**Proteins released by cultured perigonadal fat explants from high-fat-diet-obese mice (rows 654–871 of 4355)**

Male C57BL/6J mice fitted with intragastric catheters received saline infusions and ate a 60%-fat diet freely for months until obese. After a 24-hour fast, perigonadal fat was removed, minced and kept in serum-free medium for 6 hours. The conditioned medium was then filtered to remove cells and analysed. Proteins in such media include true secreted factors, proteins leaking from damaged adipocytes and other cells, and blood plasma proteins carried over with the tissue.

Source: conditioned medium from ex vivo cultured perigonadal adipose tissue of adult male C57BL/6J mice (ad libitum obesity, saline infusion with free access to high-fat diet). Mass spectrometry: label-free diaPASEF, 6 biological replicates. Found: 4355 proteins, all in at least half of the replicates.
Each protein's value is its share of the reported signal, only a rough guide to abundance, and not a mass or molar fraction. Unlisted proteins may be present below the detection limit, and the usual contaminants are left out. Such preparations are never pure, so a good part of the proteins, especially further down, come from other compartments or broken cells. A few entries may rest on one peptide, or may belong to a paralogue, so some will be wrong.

Gene name	Accession	Protein	Abundance (ppm)	Annotated in
Gltp	Q9JL62	Glycolipid transfer protein	260	cytoplasm
Npepps	Q11011	Puromycin-sensitive aminopeptidase	250	cytoplasm and cytosol
Ndufab1	Q9CR21	Acyl carrier protein, mitochondrial	250	mitochondrion
Sdha	Q8K2B3	Succinate dehydrogenase [ubiquinone] flavoprotein subunit, mitochondrial	250	mitochondrion
Srsf1	Q6PDM2	Serine/arginine-rich splicing factor 1	250	cytoplasm and nucleus
P04940	P04940	Ig kappa chain V-VI region NQ2-17.4.1	250	
Aifm1	Q9Z0X1	Apoptosis-inducing factor 1, mitochondrial	250	mitochondrion and cytoplasm
Dctn3	Q9Z0Y1	Dynactin subunit 3	250	cytoplasm and cytoskeleton
Gstt2	Q61133	Glutathione S-transferase theta-2	250	cytoplasm and cytosol
Anp32b	Q9EST5	Acidic leucine-rich nuclear phosphoprotein 32 family member B	250	nucleus
Epb41l1	Q9Z2H5	Band 4.1-like protein 1	250	cytoplasm and cytoskeleton
Cops4	O88544	COP9 signalosome complex subunit 4	250	cytoplasm and nucleus
Khdrbs1	Q60749	KH domain-containing, RNA-binding, signal transduction-associated protein 1	250	nucleus and cytoplasm
Nucb1	Q02819	Nucleobindin-1	250	Golgi and cytoplasm
Rps3	P62908	Small ribosomal subunit protein uS3	250	cytoplasm and nucleus
Etf1	Q8BWY3	Eukaryotic peptide chain release factor subunit 1	250	cytoplasm
Rpl22	P67984	Large ribosomal subunit protein eL22	250	cytoplasm
Ddx39a	Q8VDW0	ATP-dependent RNA helicase DDX39A	250	nucleus and cytoplasm
Eloc	P83940	Elongin-C	250	nucleus
Arpp19	P56212	cAMP-regulated phosphoprotein 19	250	cytoplasm
Samhd1	Q60710	Deoxynucleoside triphosphate triphosphohydrolase SAMHD1	250	nucleus and chromosome
Vapa	Q9WV55	Vesicle-associated membrane protein-associated protein A	240	endoplasmic reticulum and cell membrane
Atl3	Q91YH5	Atlastin-3	240	endoplasmic reticulum
Cops3	O88543	COP9 signalosome complex subunit 3	240	cytoplasm and nucleus
G3bp2	P97379	Ras GTPase-activating protein-binding protein 2	240	cytoplasm and stress granule
Pdcd5	P56812	Programmed cell death protein 5	240	
Ttc38	A3KMP2	Tetratricopeptide repeat protein 38	240	
Pcbp1	P60335	Poly(rC)-binding protein 1	240	nucleus and cytoplasm
Ctss	O70370	Cathepsin S	240	lysosome and secreted
Cct6a	P80317	T-complex protein 1 subunit zeta	240	cytoplasm
Ptgr2	Q8VDQ1	Prostaglandin reductase 2	240	cytoplasm
Rab2a	P53994	Ras-related protein Rab-2A	240	endoplasmic reticulum and melanosome
Itgb2	P11835	Integrin beta-2	240	cell membrane and membrane raft
Rps9	Q6ZWN5	Small ribosomal subunit protein uS4	240	cytoplasm and nucleus
Palmd	Q9JHU2	Palmdelphin	240	cytoplasm and cell projection
Pura	P42669	Transcriptional activator protein Pur-alpha	240	nucleus
Rmdn1	Q9DCV4	Regulator of microtubule dynamics protein 1	240	cytoplasm and cytoskeleton
Rbbp4	Q60972	Histone-binding protein RBBP4	240	nucleus and chromosome
Nit2	Q9JHW2	Omega-amidase NIT2	240	cytoplasm
Ahcyl2	Q68FL4	Putative adenosylhomocysteinase 3	240	cytoplasm and microsome
Hdhd2	Q3UGR5	Haloacid dehalogenase-like hydrolase domain-containing protein 2	240	
Rad23b	P54728	UV excision repair protein RAD23 homolog B	240	nucleus and cytoplasm
Coro1b	Q9WUM3	Coronin-1B	240	cytoplasm and cytoskeleton
Ahsa1	Q8BK64	Activator of 90 kDa heat shock protein ATPase homolog 1	240	cytoplasm and cytosol
Stx12	Q9ER00	Syntaxin-12	230	endosome membrane and Golgi
Nol3	Q9D1X0	Nucleolar protein 3	230	cytoplasm and mitochondrion
Cpq	Q9WVJ3	Carboxypeptidase Q	230	endoplasmic reticulum and Golgi
Glud1	P26443	Glutamate dehydrogenase 1, mitochondrial	230	mitochondrion and endoplasmic reticulum
Scfd1	Q8BRF7	Sec1 family domain-containing protein 1	230	cytoplasm and endoplasmic reticulum
Rbm3	O89086	RNA-binding protein 3	230	nucleus and cytoplasm
Atp6v1g1	Q9CR51	V-type proton ATPase subunit G 1	230	apical cell membrane
Bola1	Q9D8S9	BolA-like protein 1	230	mitochondrion
Iglc2	P01844	Ig lambda-2 chain C region	230	
Pts	Q9R1Z7	6-pyruvoyl tetrahydrobiopterin synthase	230	
Rpl35	Q6ZWV7	Large ribosomal subunit protein uL29	230	cytoplasm
Qars1	Q8BML9	Glutamine--tRNA ligase	230	cytoplasm and cytosol
P01665	P01665	Ig kappa chain V-III region PC 7043	230	
Glrx	Q9QUH0	Glutaredoxin-1	230	cytoplasm
Hspa12a	Q8K0U4	Heat shock 70 kDa protein 12A	230	cytoplasm and nucleus
Hspb1	P14602	Heat shock protein beta-1	230	cytoplasm and nucleus
Hdgf	P51859	Hepatoma-derived growth factor	230	nucleus and cytoplasm
Bphl	Q8R164	Serine hydrolase BPHL	230	mitochondrion
Copb1	Q9JIF7	Coatomer subunit beta	230	cytoplasm and Golgi
Afm	O89020	Afamin	230	secreted
Srsf3	P84104	Serine/arginine-rich splicing factor 3	230	nucleus and cytoplasm
H1-5	P43276	Histone H1.5	220	nucleus and chromosome
Pxdn	Q3UQ28	Peroxidasin homolog	220	secreted and extracellular space
Acp6	Q8BP40	Lysophosphatidic acid phosphatase type 6	220	mitochondrion
Eif3j1	Q3UGC7	Eukaryotic translation initiation factor 3 subunit J-A	220	cytoplasm
Gps1	Q99LD4	COP9 signalosome complex subunit 1	220	cytoplasm and nucleus
Srsf2	Q62093	Serine/arginine-rich splicing factor 2	220	nucleus and nucleoplasm
U2af2	P26369	Splicing factor U2AF 65 kDa subunit	220	nucleus
Kctd12	Q6WVG3	BTB/POZ domain-containing protein KCTD12	220	presynaptic cell membrane and postsynaptic cell membrane
Rnf103	Q9R1W3	E3 ubiquitin-protein ligase RNF103	220	endoplasmic reticulum
Npepl1	Q6NSR8	Probable aminopeptidase NPEPL1	220	
Hars1	Q61035	Histidine--tRNA ligase, cytoplasmic	220	cytoplasm
Kif3b	Q61771	Kinesin-like protein KIF3B	220	cytoplasm and cytoskeleton
Atp6v1a	P50516	V-type proton ATPase catalytic subunit A	220	cytoplasm and cytosol
Pabpc1	P29341	Polyadenylate-binding protein 1	220	cytoplasm and stress granule
Hnrnpab	Q99020	Heterogeneous nuclear ribonucleoprotein A/B	220	nucleus and cytoplasm
Adk	P55264	Adenosine kinase	220	nucleus and cytoplasm
Ctsl	P06797	Procathepsin L	220	lysosome and apical cell membrane
Tgfbr2	Q62312	TGF-beta receptor type-2	220	cell membrane and membrane raft
Aox1	O54754	Aldehyde oxidase 1	220	cytoplasm
Tktl2	Q9D4D4	Transketolase-like protein 2	220	
H6pd	Q8CFX1	GDH/6PGL endoplasmic bifunctional protein	220	endoplasmic reticulum
Ctsb	P10605	Cathepsin B	220	lysosome and melanosome
Mmut	P16332	Methylmalonyl-CoA mutase, mitochondrial	220	mitochondrion and cytoplasm
Chac2	Q9CQG1	Putative glutathione-specific gamma-glutamylcyclotransferase 2	220	cytoplasm and cytosol
Gng12	Q9DAS9	Guanine nucleotide-binding protein G(I)/G(S)/G(O) subunit gamma-12	220	cell membrane
P04945	P04945	Ig kappa chain V-VI region NQ2-6.1	220	
Pafah1b1	P63005	Platelet-activating factor acetylhydrolase IB subunit beta	220	cytoplasm and cytoskeleton
Eif2s2	Q99L45	Eukaryotic translation initiation factor 2 subunit 2	220	cytoplasm and cytosol
Hmgb1	P63158	High mobility group protein B1	210	nucleus and cytoplasm
Rps5	P97461	Small ribosomal subunit protein uS7	210	cytoplasm and nucleus
Cryz	P47199	Quinone oxidoreductase	210	cytoplasm
Arhgap1	Q5FWK3	Rho GTPase-activating protein 1	210	cytoplasm
Gng5	Q80SZ7	Guanine nucleotide-binding protein G(I)/G(S)/G(O) subunit gamma-5	210	cell membrane
Epb41	P48193	Protein 4.1	210	nucleus and cytoplasm
Ube2k	P61087	Ubiquitin-conjugating enzyme E2 K	210	cytoplasm
S100a13	P97352	Protein S100-A13	210	cytoplasm and secreted
Eif3c	Q8R1B4	Eukaryotic translation initiation factor 3 subunit C	210	cytoplasm
Rpl4	Q9D8E6	Large ribosomal subunit protein uL4	210	cytoplasm
Magi3	Q9EQJ9	Membrane-associated guanylate kinase, WW and PDZ domain-containing protein 3	210	cell membrane and cell junction
Nes	Q6P5H2	Nestin	210	
Ptpn11	P35235	Tyrosine-protein phosphatase non-receptor type 11	210	cytoplasm
Gamt	O35969	Guanidinoacetate N-methyltransferase	210	cell projection and microvillus
P01806	P01806	Ig heavy chain V region 441	210	
Add1	Q9QYC0	Alpha-adducin	210	cytoplasm and cytoskeleton
Rars1	Q9D0I9	Arginine--tRNA ligase, cytoplasmic	210	cytoplasm and cytosol
L3hypdh	Q9CXA2	Trans-L-3-hydroxyproline dehydratase	210	
Coro1a	O89053	Coronin-1A	210	cytoplasm and cytoskeleton
Comt	O88587	Catechol O-methyltransferase	210	cytoplasm and cell membrane
Cyrib	Q921M7	CYFIP-related Rac1 interactor B	210	membrane and mitochondrion
Mdp1	Q9D967	Magnesium-dependent phosphatase 1	210	
Ccl7	Q03366	C-C motif chemokine 7	210	secreted
P01660	P01660	Ig kappa chain V-III region PC 3741/TEPC 111	210	
Gstt1	Q64471	Glutathione S-transferase theta-1	210	cytoplasm and nucleus
Pnpla2	Q8BJ56	Patatin-like phospholipase domain-containing protein 2	210	lipid droplet and cell membrane
Rab1b	Q9D1G1	Ras-related protein Rab-1B	210	cytoplasm and membrane
Rps18	P62270	Small ribosomal subunit protein uS13	210	cytoplasm
Tecr	Q9CY27	Very-long-chain enoyl-CoA reductase	200	endoplasmic reticulum
Msln	Q61468	Mesothelin	200	cell membrane and Golgi
Hsph1	Q61699	Heat shock protein 105 kDa	200	cytoplasm and nucleus
Serpina3a	Q6P4P1	Serine protease inhibitor A3A	200	secreted
S100a9	P31725	Protein S100-A9	200	secreted and cytoplasm
Apip	Q9WVQ5	Methylthioribulose-1-phosphate dehydratase	200	cytoplasm
Lactb2	Q99KR3	Endoribonuclease LACTB2	200	mitochondrion
P01725	P01725	Ig lambda-1 chain V region S178	200	
Nudt5	Q9JKX6	ADP-sugar pyrophosphatase	200	nucleus
Rps6	P62754	Small ribosomal subunit protein eS6	200	cytoplasm and nucleus
Atp5f1b	P56480	ATP synthase F(1) complex catalytic subunit beta, mitochondrial	200	mitochondrion
Mras	O08989	Ras-related protein M-Ras	200	cell membrane
Septin2	P42208	Septin-2	200	cytoplasm and cytoskeleton
Mup18/Mup6/Mup11	A2BIM8	Major urinary protein 18	200	secreted
Rpsa	P14206	Small ribosomal subunit protein uS2	200	cell membrane and cytoplasm
Fis1	Q9CQ92	Mitochondrial fission 1 protein	200	mitochondrion and peroxisome
Krt19	P19001	Keratin, type I cytoskeletal 19	200	
Txnl1	Q8CDN6	Thioredoxin-like protein 1	200	cytoplasm and nucleus
Efhd2	Q9D8Y0	EF-hand domain-containing protein D2	200	membrane raft
Acadl	P51174	Long-chain specific acyl-CoA dehydrogenase, mitochondrial	200	mitochondrion
Islr	Q6GU68	Immunoglobulin superfamily containing leucine-rich repeat protein	200	secreted
Copb2	O55029	Coatomer subunit beta'	200	cytoplasm and cytosol
Csf1r	P09581	Macrophage colony-stimulating factor 1 receptor	200	cell membrane
Serbp1	Q9CY58	SERPINE1 mRNA-binding protein 1	200	cytoplasm and nucleus
Mtap	Q9CQ65	S-methyl-5'-thioadenosine phosphorylase	200	cytoplasm and nucleus
Carhsp1	Q9CR86	Calcium-regulated heat stable protein 1	200	cytoplasm and p-body
Timp2	P25785	Metalloproteinase inhibitor 2	200	secreted
Syap1	Q9D5V6	Synapse-associated protein 1	200	cytoplasm and perinuclear region
Lpl	P11152	Lipoprotein lipase	200	cell membrane and secreted
Col25a1	Q99MQ5	Collagen alpha-1(XXV) chain	200	membrane
Acot4	Q8BWN8	Peroxisomal succinyl-coenzyme A thioesterase	190	peroxisome
Ap2m1	P84091	AP-2 complex subunit mu	190	cell membrane and membrane
Tbcb	Q9D1E6	Tubulin-folding cofactor B	190	cytoplasm and cytoskeleton
Acyp1	P56376	Acylphosphatase-1	190	
Fkbp3	Q62446	Peptidyl-prolyl cis-trans isomerase FKBP3	190	nucleus
Kpnb1	P70168	Importin subunit beta-1	190	cytoplasm and nucleus
RO60	O08848	RNA-binding protein Ro60	190	cytoplasm
Egfr	Q01279	Epidermal growth factor receptor	190	cell membrane and endoplasmic reticulum
Nherf1	P70441	Na(+)/H(+) exchange regulatory cofactor NHE-RF1	190	cytoplasm and apical cell membrane
Cops6	O88545	COP9 signalosome complex subunit 6	190	cytoplasm and nucleus
Txndc5	Q91W90	Thioredoxin domain-containing protein 5	190	endoplasmic reticulum
Mocs3	A2BDX3	Adenylyltransferase and sulfurtransferase MOCS3	190	cytoplasm and cytosol
Oat	P29758	Ornithine aminotransferase, mitochondrial	190	mitochondrion
Arl3	Q9WUL7	ADP-ribosylation factor-like protein 3	190	Golgi and cytoplasm
Tuba3a	P05214	Tubulin alpha-3 chain	190	cytoplasm and cytoskeleton
Sec23a	Q01405	Protein transport protein Sec23A	190	cytoplasmic vesicle and copii-coated vesicle membrane
Itih5	Q8BJD1	Inter-alpha-trypsin inhibitor heavy chain H5	190	secreted
C8a	Q8K182	Complement component C8 alpha chain	190	secreted and target cell membrane
Rnase4	Q9JJH1	Ribonuclease 4	190	secreted
Rab18	P35293	Ras-related protein Rab-18	190	endoplasmic reticulum and Golgi
Egln1	Q91YE3	Egl nine homolog 1	190	cytoplasm and nucleus
Pbx4	Q99NE9	Pre-B-cell leukemia transcription factor 4	190	nucleus
Rab4a	P56371	Ras-related protein Rab-4A	190	membrane and cytoplasm
Sirpa	P97797	Tyrosine-protein phosphatase non-receptor type substrate 1	190	membrane
Pmm2	Q9Z2M7	Phosphomannomutase 2	190	cytoplasm
H2-Q10	P01898	H-2 class I histocompatibility antigen, Q10 alpha chain	190	membrane
Mbl1	P39039	Mannose-binding protein A	190	secreted
Eif2s1	Q6ZWX6	Eukaryotic translation initiation factor 2 subunit 1	190	cytoplasm and stress granule
Nedd4	P46935	E3 ubiquitin-protein ligase NEDD4	190	cytoplasm and nucleus
Ctps2	P70303	CTP synthase 2	190	
Reep6	Q9JM62	Receptor expression-enhancing protein 6	190	endoplasmic reticulum and cytoplasmic vesicle
Prep	Q9QUR6	Prolyl endopeptidase	190	cytoplasm
Cacybp	Q9CXW3	Calcyclin-binding protein	190	nucleus and cytoplasm
Cuta	Q9CQ89	Protein CutA	190	
Nsfl1c	Q9CZ44	NSFL1 cofactor p47	180	nucleus and Golgi
Grb2	Q60631	Growth factor receptor-bound protein 2	180	nucleus and cytoplasm
Hdgfl3	Q9JMG7	Hepatoma-derived growth factor-related protein 3	180	nucleus
Lzic	Q8K3C3	Protein LZIC	180	
Aacs	Q9D2R0	Acetoacetyl-CoA synthetase	180	cytoplasm and cytosol
Prps1	Q9D7G0	Ribose-phosphate pyrophosphokinase 1	180	
Igkv5-48	P01642	Immunoglobulin kappa variable 5-48	180	
Arhgdib	Q61599	Rho GDP-dissociation inhibitor 2	180	cytoplasm and cytosol
Ube2i	P63280	SUMO-conjugating enzyme UBC9	180	nucleus and cytoplasm
Psmd8	Q9CX56	26S proteasome non-ATPase regulatory subunit 8	180	
Rpl18	P35980	Large ribosomal subunit protein eL18	180	cytoplasm and cytosol
Psmd6	Q99JI4	26S proteasome non-ATPase regulatory subunit 6	180	
Snx5	Q9D8U8	Sorting nexin-5	180	endosome and early endosome
P01878	P01878	Ig alpha chain C region	180	
Bcl2l13	P59017	Bcl-2-like protein 13	180	mitochondrion
Blmh	Q8R016	Bleomycin hydrolase	180	cytoplasm and cytoplasmic granule
Psmc2	P46471	26S proteasome regulatory subunit 7	180	cytoplasm
Tmsb4x	P20065	Thymosin beta-4	180	cytoplasm and cytoskeleton
Lypla1	P97823	Acyl-protein thioesterase 1	180	cytoplasm and cell membrane
Cygb	Q9CX80	Cytoglobin	180	cytoplasm and nucleus
Mrc1	Q61830	Macrophage mannose receptor 1	180	endosome membrane and cell membrane
Tmod3	Q9JHJ0	Tropomodulin-3	180	cytoplasm and cytoskeleton
Rps14	P62264	Small ribosomal subunit protein uS11	180	cytoplasm and nucleus
Gnai1	B2RSH2	Guanine nucleotide-binding protein G(i) subunit alpha-1	180	nucleus and cytoplasm
Otub1	Q7TQI3	Ubiquitin thioesterase OTUB1	180	cytoplasm
Cfp	P11680	Properdin	180	secreted
Cops5	O35864	COP9 signalosome complex subunit 5	180	cytoplasm and cytosol
Pcbd1	P61458	Pterin-4-alpha-carbinolamine dehydratase	180	cytoplasm and nucleus
Ppp3r1	Q63810	Calcineurin subunit B type 1	180	cytoplasm and cytosol
Macroh2a1	Q9QZQ8	Core histone macro-H2A.1	180	nucleus and chromosome
Nln	Q91YP2	Neurolysin, mitochondrial	180	mitochondrion and cytoplasm
Btf3l4	Q9CQH7	Transcription factor BTF3 homolog 4	180	
Snd1	Q78PY7	Staphylococcal nuclease domain-containing protein 1	180	cytoplasm and nucleus